Idgf5, Chitinase-like protein Idgf5, Drosophila melanogaster

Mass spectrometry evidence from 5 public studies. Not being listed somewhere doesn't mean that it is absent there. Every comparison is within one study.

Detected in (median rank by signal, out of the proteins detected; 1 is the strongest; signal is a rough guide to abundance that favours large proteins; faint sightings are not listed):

prepupa [no. 2100 of 6900 (1 study)]
larva [no. 2400 of 5100 (2 studies, 1900 to 2900)]
head [no. 3600 of 5800 (2 studies, 3400 to 3900)]

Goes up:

P. entomophila infection (16 h) vs uninfected — dissected guts of adult female Drosophila melanogaster — 2.5× (n=5)